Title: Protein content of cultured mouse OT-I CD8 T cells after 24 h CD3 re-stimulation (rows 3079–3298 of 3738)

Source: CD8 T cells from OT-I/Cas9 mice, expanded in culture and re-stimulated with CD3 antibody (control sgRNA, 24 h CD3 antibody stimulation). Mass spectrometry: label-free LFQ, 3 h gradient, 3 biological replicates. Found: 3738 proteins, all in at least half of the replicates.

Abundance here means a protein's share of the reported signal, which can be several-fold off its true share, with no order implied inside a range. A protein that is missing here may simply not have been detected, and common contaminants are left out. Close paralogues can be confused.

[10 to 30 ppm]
Adam10 (Disintegrin and metalloproteinase domain-containing protein 10) [O35598]; Cd69 (Early activation antigen CD69) [P37217]; Cpt2 (Carnitine O-palmitoyltransferase 2, mitochondrial) [P52825]; Dpp9 (Dipeptidyl peptidase 9) [Q8BVG4]; Eif2b1 (Translation initiation factor eIF2B subunit alpha) [Q99LC8]; Mrpl18 (Large ribosomal subunit protein uL18m) [Q9CQL5]; Ppp2r5e (Serine/threonine-protein phosphatase 2A 56 kDa regulatory subunit epsilon isoform) [Q61151]; Ramac (RNA guanine-N7 methyltransferase activating subunit) [Q9CQY2]; Tbc1d10b (TBC1 domain family member 10B) [Q8BHL3]; Upf2 (Regulator of nonsense transcripts 2) [A2AT37]; Usp8 (Ubiquitin carboxyl-terminal hydrolase 8) [Q80U87]; Zfp2/Znf182 (Zinc finger protein ZFP2) [P08043].

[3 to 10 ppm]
Acot2/Acot1 (Acyl-coenzyme A thioesterase 2, mitochondrial) [Q9QYR9]; Actr1b (Beta-centractin) [Q8R5C5]; Ado (2-aminoethanethiol dioxygenase) [Q6PDY2]; Agfg2 (Arf-GAP domain and FG repeat-containing protein 2) [Q80WC7]; Agpat4 (1-acyl-sn-glycerol-3-phosphate acyltransferase delta) [Q8K4X7]; Akap10 (A-kinase anchor protein 10, mitochondrial) [O88845]; Akr7a2 (Aflatoxin B1 aldehyde reductase member 2) [Q8CG76]; Anapc2 (Anaphase-promoting complex subunit 2) [Q8BZQ7]; Apaf1 (Apoptotic protease-activating factor 1) [O88879]; Aqr (RNA helicase aquarius) [Q8CFQ3]; Asah1 (Acid ceramidase) [Q9WV54]; Ascc2 (Activating signal cointegrator 1 complex subunit 2) [Q91WR3]; Atad2 (ATPase family AAA domain-containing protein 2) [Q8CDM1]; Ate1 (Arginyl-tRNA--protein transferase 1) [Q9Z2A5]; Atf3 (Cyclic AMP-dependent transcription factor ATF-3) [Q60765]; Atp6v0d1 (V-type proton ATPase subunit d 1) [P51863]; Avl9 (Late secretory pathway protein AVL9 homolog) [Q80U56]; Bak1 (Bcl-2 homologous antagonist/killer) [O08734]; Bccip (BRCA2 and CDKN1A-interacting protein) [Q9CWI3]; Bud13 (BUD13 homolog) [Q8R149]; Ccdc51 (Mitochondrial potassium channel) [Q3URS9]; Ccnd3 (G1/S-specific cyclin-D3) [P30282]; Cd3d (T-cell surface glycoprotein CD3 delta chain) [P04235]; Cdc26 (Anaphase-promoting complex subunit CDC26) [Q99JP4]; Cdca7 (Cell division cycle-associated protein 7) [Q9D0M2].
Cdk13 (Cyclin-dependent kinase 13) [Q69ZA1]; Cdk5rap3 (CDK5 regulatory subunit-associated protein 3) [Q99LM2]; Cdkn2d (Cyclin-dependent kinase 4 inhibitor D) [Q60773]; Cfap36 (Cilia- and flagella-associated protein 36) [Q8C6E0]; Chaf1b (Chromatin assembly factor 1 subunit B) [Q9D0N7]; Chmp1b2 (Charged multivesicular body protein 1B2) [Q9CQD4]; Cit (Citron Rho-interacting kinase) [P49025]; Clybl (Citramalyl-CoA lyase, mitochondrial) [Q8R4N0]; Cnot10 (CCR4-NOT transcription complex subunit 10) [Q8BH15]; Coa3 (Cytochrome c oxidase assembly factor 3 homolog, mitochondrial) [Q9D2R6]; Coq9 (Ubiquinone biosynthesis protein COQ9, mitochondrial) [Q8K1Z0]; Cpsf4 (Cleavage and polyadenylation specificity factor subunit 4) [Q8BQZ5]; Crot (Peroxisomal carnitine O-octanoyltransferase) [Q9DC50]; Crtam (Cytotoxic and regulatory T-cell molecule) [Q149L7]; Ctps2 (CTP synthase 2) [P70303]; Cux1 (Protein CASP) [P70403]; Cyld (Ubiquitin carboxyl-terminal hydrolase CYLD) [Q80TQ2]; Dbr1 (Lariat debranching enzyme) [Q923B1]; Dgka (Diacylglycerol kinase alpha) [O88673]; Dhps (Deoxyhypusine synthase) [Q3TXU5]; Dhrs7b (Dehydrogenase/reductase SDR family member 7B) [Q99J47]; Dhx33 (ATP-dependent RNA helicase DHX33) [Q80VY9]; Dlgap4 (Disks large-associated protein 4) [B1AZP2]; Dnajc10 (DnaJ homolog subfamily C member 10) [Q9DC23]; Dusp3 (Dual specificity protein phosphatase 3) [Q9D7X3].
Dyrk1a (Dual specificity tyrosine-phosphorylation-regulated kinase 1A) [Q61214]; Eed (Polycomb protein EED) [Q921E6]; Ehmt1 (Histone-lysine N-methyltransferase EHMT1) [Q5DW34]; Elp2 (Elongator complex protein 2) [Q91WG4]; Emc4 (ER membrane protein complex subunit 4) [Q9CZX9]; Endog (Endonuclease G, mitochondrial) [O08600]; Eomes (Eomesodermin homolog) [O54839]; Epn1 (Epsin-1) [Q80VP1]; Eps15 (Epidermal growth factor receptor substrate 15) [P42567]; Ercc6l (DNA excision repair protein ERCC-6-like) [Q8BHK9]; Ergic1 (Endoplasmic reticulum-Golgi intermediate compartment protein 1) [Q9DC16]; Exoc1 (Exocyst complex component 1) [Q8R3S6]; Fam241a (Uncharacterized protein FAM241A) [Q9CZL2]; Fam98a (Protein FAM98A) [Q3TJZ6]; Fis1 (Mitochondrial fission 1 protein) [Q9CQ92]; Fndc3a (Fibronectin type-III domain-containing protein 3A) [Q8BX90]; Gabarap (Gamma-aminobutyric acid receptor-associated protein) [Q9DCD6]; Galnt3 (Polypeptide N-acetylgalactosaminyltransferase 3) [P70419]; Gcfc2 (Intron Large complex component GCFC2) [Q8BKT3]; Gnpda1 (Glucosamine-6-phosphate deaminase 1) [O88958]; Gosr1 (Golgi SNAP receptor complex member 1) [O88630]; Gps2 (G protein pathway suppressor 2) [Q921N8]; Grn (Progranulin) [P28798]; Hacd2 (Very-long-chain (3R)-3-hydroxyacyl-CoA dehydratase 2) [Q9D3B1]; Hacd3 (Very-long-chain (3R)-3-hydroxyacyl-CoA dehydratase 3) [Q8K2C9].
Hdac7 (Histone deacetylase 7) [Q8C2B3]; Heatr5b (HEAT repeat-containing protein 5B) [Q8C547]; Herc4 (Probable E3 ubiquitin-protein ligase HERC4) [Q6PAV2]; Hint2 (Adenosine 5'-monophosphoramidase HINT2) [Q9D0S9]; Hmg20a (High mobility group protein 20A) [Q9DC33]; Hmgcr (3-hydroxy-3-methylglutaryl-coenzyme A reductase) [Q01237]; Iigp1 (Interferon-inducible GTPase 1) [Q9QZ85]; Il12rb1 (Interleukin-12 receptor subunit beta-1) [Q60837]; Inpp4b (Type II inositol 3,4-bisphosphate 4-phosphatase) [Q6P1Y8]; Ints1 (Integrator complex subunit 1) [Q6P4S8]; IntS13 (Integrator complex subunit 13) [Q8QZV7]; Iscu (Iron-sulfur cluster assembly enzyme ISCU) [Q9D7P6]; Itch (E3 ubiquitin-protein ligase Itchy) [Q8C863]; Ivns1abp (Influenza virus NS1A-binding protein homolog) [Q920Q8]; Jagn1 (Protein jagunal homolog 1) [Q5XKN4]; Khdc4 (KH homology domain-containing protein 4) [Q3TCX3]; Kif22 (Kinesin-like protein KIF22) [Q3V300]; Las1l (Ribosomal biogenesis protein LAS1L) [A2BE28]; Limk2 (LIM domain kinase 2) [O54785]; Lrrfip2 (Leucine-rich repeat flightless-interacting protein 2) [Q91WK0]; Max (Protein max) [P28574]; Mea1 (Male-enhanced antigen 1) [Q64327]; Meaf6 (Chromatin modification-related protein MEAF6) [Q2VPQ9]; Med27 (Mediator of RNA polymerase II transcription subunit 27) [Q9DB40]; Mettl26 (Methyltransferase-like 26) [Q9DCS2].
Micos10 (MICOS complex subunit Mic10) [Q7TNS2]; Mrpl21 (Large ribosomal subunit protein bL21m) [Q9D1N9]; Mrps2 (Small ribosomal subunit protein uS2m) [Q924T2]; Mrps24 (Small ribosomal subunit protein uS3m) [Q9CQV5]; Mthfs (5-formyltetrahydrofolate cyclo-ligase) [Q9D110]; Mvb12a (Multivesicular body subunit 12A) [Q78HU3]; Mvd (Diphosphomevalonate decarboxylase) [Q99JF5]; Naa38 (N-alpha-acetyltransferase 38, NatC auxiliary subunit) [Q9D2U5]; Nacc1 (Nucleus accumbens-associated protein 1) [Q7TSZ8]; Naf1 (H/ACA ribonucleoprotein complex non-core subunit NAF1) [Q3UMQ8]; Naxd (ATP-dependent (S)-NAD(P)H-hydrate dehydratase) [Q9CZ42]; Ndufb11 (NADH dehydrogenase [ubiquinone] 1 beta subcomplex subunit 11, mitochondrial) [O09111]; Nedd1 (Protein NEDD1) [P33215]; Nedd9 (Enhancer of filamentation 1) [O35177]; Nelfb (Negative elongation factor B) [Q8C4Y3]; Nhlrc2 (NHL repeat-containing protein 2) [Q8BZW8]; Nmral1 (NmrA-like family domain-containing protein 1) [Q8K2T1]; Nufip1 (FMR1-interacting protein NUFIP1) [Q9QXX8]; Nup188 (Nucleoporin NUP188) [Q6ZQH8]; Oard1 (ADP-ribose glycohydrolase OARD1) [Q8R5F3]; Os9 (Protein OS-9) [Q8K2C7]; Papss1 (Bifunctional 3'-phosphoadenosine 5'-phosphosulfate synthase 1) [Q60967]; Parp10 (Protein mono-ADP-ribosyltransferase PARP10) [Q8CIE4]; Paxbp1 (PAX3- and PAX7-binding protein 1) [P58501]; Pea15 (Astrocytic phosphoprotein PEA-15) [Q62048].
Pex11b (Peroxisomal membrane protein 11B) [Q9Z210]; Pex14 (Peroxisomal membrane protein PEX14) [Q9R0A0]; Pex19 (Peroxisomal biogenesis factor 19) [Q8VCI5]; Phc3 (Polyhomeotic-like protein 3) [Q8CHP6]; Phip (PH-interacting protein) [Q8VDD9]; Plk1 (Serine/threonine-protein kinase PLK1) [Q07832]; Pms2 (Mismatch repair endonuclease PMS2) [P54279]; Pmvk (Phosphomevalonate kinase) [Q9D1G2]; Polk (DNA polymerase kappa) [Q9QUG2]; Polr1b (DNA-directed RNA polymerase I subunit RPA2) [P70700]; Polr3c (DNA-directed RNA polymerase III subunit RPC3) [Q9D483]; Pop7 (Ribonuclease P protein subunit p20) [Q9DCH2]; Pphln1 (Periphilin-1) [Q8K2H1]; Ppm1f (Protein phosphatase 1F) [Q8CGA0]; Prkacb (cAMP-dependent protein kinase catalytic subunit beta) [P68181]; Ptgr3 (Prostaglandin reductase-3) [Q8BGC4]; Ptp4a2 (Protein tyrosine phosphatase type IVA 2) [O70274]; Pus10 (tRNA pseudouridine synthase Pus10) [Q9D3U0]; Pwwp3a (PWWP domain-containing DNA repair factor 3A) [Q6DID5]; Qrich1 (Transcriptional regulator QRICH1) [Q3UA37]; Rad51ap1 (RAD51-associated protein 1) [Q8C551]; Rbl2 (Retinoblastoma-like protein 2) [Q64700]; Rbm12b2/Rbm12b1 (RNA-binding protein 12B-B) [Q66JV4]; Rbm33 (RNA-binding protein 33) [Q9CXK9]; Rgs10 (Regulator of G-protein signaling 10) [Q9CQE5].
Rgs14 (Regulator of G-protein signaling 14) [P97492]; Ring1 (E3 ubiquitin-protein ligase RING1) [O35730]; Rprd2 (Regulation of nuclear pre-mRNA domain-containing protein 2) [Q6NXI6]; Samd9l (Sterile alpha motif domain-containing protein 9-like) [Q69Z37]; Sap30 (Histone deacetylase complex subunit SAP30) [O88574]; Sar1a (Small COPII coat GTPase SAR1A) [P36536]; Scaf1 (Splicing factor, arginine/serine-rich 19) [Q5U4C3]; Scin (Scinderin) [Q60604]; Scrn2 (Secernin-2) [Q8VCA8]; Sde2 (Splicing regulator SDE2) [Q8K1J5]; Sec11c (Signal peptidase complex catalytic subunit SEC11C) [Q9D8V7]; Setd1a (Histone-lysine N-methyltransferase SETD1A) [E9PYH6]; Sin3b (Paired amphipathic helix protein Sin3b) [Q62141]; Skic8 (Superkiller complex protein 8) [Q9ERF3]; Slc4a7 (Sodium bicarbonate cotransporter 3) [Q8BTY2]; Snrnp27 (U4/U6.U5 small nuclear ribonucleoprotein 27 kDa protein) [Q8K194]; Snx9 (Sorting nexin-9) [Q91VH2]; Spart (Spartin) [Q8R1X6]; Spast (Spastin) [Q9QYY8]; Steep1 (STING ER exit protein) [Q8VDP2]; Stim2 (Stromal interaction molecule 2) [P83093]; Stx17 (Syntaxin-17) [Q9D0I4]; Stx6 (Syntaxin-6) [Q9JKK1]; Sytl2 (Synaptotagmin-like protein 2) [Q99N50]; Tab2 (TGF-beta-activated kinase 1 and MAP3K7-binding protein 2) [Q99K90].
Tapbpl (Tapasin-related protein) [Q8VD31]; Tapt1 (Transmembrane anterior posterior transformation protein 1) [Q4VBD2]; Tbc1d1 (TBC1 domain family member 1) [Q60949]; Tcf25 (Ribosome quality control complex subunit TCF25) [Q8R3L2]; Tecpr1 (Tectonin beta-propeller repeat-containing protein 1) [Q80VP0]; Tex30 (Testis-expressed protein 30) [Q3TUU5]; Timm10b (Mitochondrial import inner membrane translocase subunit Tim10 B) [Q9WV96]; Timm29 (Mitochondrial import inner membrane translocase subunit Tim29) [Q8BGX2]; Tmed4 (Transmembrane emp24 domain-containing protein 4) [Q8R1V4]; Tmem120a (Transmembrane protein 120A) [Q8C1E7]; Tmx3 (Protein disulfide-isomerase TMX3) [Q8BXZ1]; Tnrc6b (Trinucleotide repeat-containing gene 6B protein) [Q8BKI2]; Traf6 (TNF receptor-associated factor 6) [P70196]; Trim56 (E3 ubiquitin-protein ligase TRIM56) [Q80VI1]; Trmt5 (tRNA (guanine(37)-N(1))-methyltransferase) [Q9D0C4]; Trmt61a (tRNA (adenine(58)-N(1))-methyltransferase catalytic subunit TRMT61A) [Q80XC2]; Tssc4 (U5 small nuclear ribonucleoprotein TSSC4) [Q9JHE7]; Uap1l1 (UDP-N-acetylhexosamine pyrophosphorylase-like protein 1) [Q3TW96]; Uba5 (Ubiquitin-like modifier-activating enzyme 5) [Q8VE47]; Ubac2 (Ubiquitin-associated domain-containing protein 2) [Q8R1K1]; Ube2z (Ubiquitin-conjugating enzyme E2 Z) [Q3UE37]; Vamp7 (Vesicle-associated membrane protein 7) [P70280]; Vipas39 (Spermatogenesis-defective protein 39 homolog) [Q8BGQ1]; Vps33b (Vacuolar protein sorting-associated protein 33B) [P59016]; Vps37b (Vacuolar protein sorting-associated protein 37B) [Q8R0J7].
Wac (WW domain-containing adapter protein with coiled-coil) [Q924H7]; Washc3 (WASH complex subunit 3) [Q9CR27]; Wbp4 (WW domain-binding protein 4) [Q61048]; Zbtb7a (Zinc finger and BTB domain-containing protein 7A) [O88939]; Zfhx3 (Zinc finger homeobox protein 3) [Q61329]; Zfyve19 (Abscission/NoCut checkpoint regulator) [Q9DAZ9]; Zmiz1/Zmiz2 (Zinc finger MIZ domain-containing protein 1) [Q6P1E1]; Znrf2 (E3 ubiquitin-protein ligase ZNRF2) [Q71FD5].